**PG 16:0_20:3**

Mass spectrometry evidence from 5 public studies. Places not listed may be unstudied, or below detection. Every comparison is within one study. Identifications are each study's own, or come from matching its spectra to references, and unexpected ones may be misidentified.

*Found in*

liver (Mus musculus) [2 studies]
liver tumor (Mus musculus) [1 study]
cultured cells (Mycoplasma mycoides) [1 study]
spleen (Myotis lucifugus) [1 study]
spleen (Myotis lucifugus with Pseudogymnoascus destructans) [1 study]
white adipose tissue (Myotis lucifugus) [1 study]